# CCDC93 Coiled-coil domain-containing protein 93, Gallus gallus [Q5ZKI4]

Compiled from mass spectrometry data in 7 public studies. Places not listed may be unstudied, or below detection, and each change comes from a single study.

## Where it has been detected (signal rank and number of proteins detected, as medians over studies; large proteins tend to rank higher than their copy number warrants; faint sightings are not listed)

* midbrain | no. 1900 of 5800 (1 study)
* liver | no. 2000 of 5300 (1 study)
* chondrogenic micromass culture | no. 2400 of 5900 (1 study)
* DF-1 cells | no. 1900 of 2800 (1 study)
* brain | no. 3200 of 6300 (1 study)
* DT40 cells | no. 3600 of 6100 (1 study)

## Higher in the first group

* chondrogenic micromass cultures from chicken embryonic limb bud chondroprogenitor cells | day 15 vs day 1 of chondrogenic culture | 2.9-fold (n=3)
* chondrogenic micromass cultures from chicken embryonic limb bud chondroprogenitor cells | day 6 vs day 1 of chondrogenic culture | 1.6-fold (n=3)

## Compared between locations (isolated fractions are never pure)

* Gallus gallus embryo cells | migrasomes (trypsin) vs cell body | 1.5-fold lower (n=2)